## Arabidopsis thaliana MGL – Methionine gamma-lyase

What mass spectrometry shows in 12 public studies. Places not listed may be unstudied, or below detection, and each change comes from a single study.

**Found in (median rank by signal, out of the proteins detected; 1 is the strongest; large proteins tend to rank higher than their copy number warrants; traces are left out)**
- root; rank 2100 of 7300 (2 studies, 1200 to 2900)
- seedling; rank 2000 of 5000 (3 studies, 1500 to 3500)
- seed; rank 4600 of 7800 (1 study)

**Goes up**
- 300 mM mannitol vs control, 24 h — roots of Arabidopsis thaliana Col-0 seedlings — 3.2x (n=4)
- 150 mM NaCl for 2 days vs untreated, in Col-0 — seedlings of Arabidopsis thaliana Col-0 — quantified only in Col-0 salt (n=3)
- snap33-1 mutant vs wild type — 12-day-old Arabidopsis thaliana seedlings — 3x (n=3)
- carbon starvation vs control with carbon — Arabidopsis thaliana Col-0 plants — 690x (n=4)
- carbon starvation vs control with carbon, in atg5 knockout — Arabidopsis thaliana plants — 140x (n=4)
- carbon starvation vs control with carbon, in atg7 knockout — Arabidopsis thaliana plants — 220x (n=4)
- carbon starvation vs control with carbon, in atg8 nine-gene mutant — Arabidopsis thaliana plants — 59x (n=4)

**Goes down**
- imbibed (48 h) vs freshly harvested seeds, polysomal fraction — seeds of Arabidopsis thaliana accession Col-0 — quantified only in Col FH poly (n=3)
- 8 h white light vs 0 h (etiolated) — whole seedlings of Arabidopsis thaliana Col-0 grown 3 days in the dark — 1.8x (n=3)
- 12 h white light vs 0 h (etiolated) — whole seedlings of Arabidopsis thaliana Col-0 grown 3 days in the dark — 2.2x (n=3)
- 24 h white light vs 0 h (etiolated) — whole seedlings of Arabidopsis thaliana Col-0 grown 3 days in the dark — 2.2x (n=3)
- 48 h white light vs 0 h (etiolated) — whole seedlings of Arabidopsis thaliana Col-0 grown 3 days in the dark — 7.8x (n=3); this study has 2 more such comparisons

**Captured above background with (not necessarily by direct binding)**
- AHA-labelled click enrichment vs no-AHA control — click-enriched newly synthesized proteins from Arabidopsis thaliana seedlings — 2.4x (n=4)
- histone H2B-TurboID pull-down vs nuclear TurboID-YFP control — biotin-labelled streptavidin pull-downs from transgenic Arabidopsis thaliana seedlings expressing nuclear TurboID-YFP — 7.9x (n=3)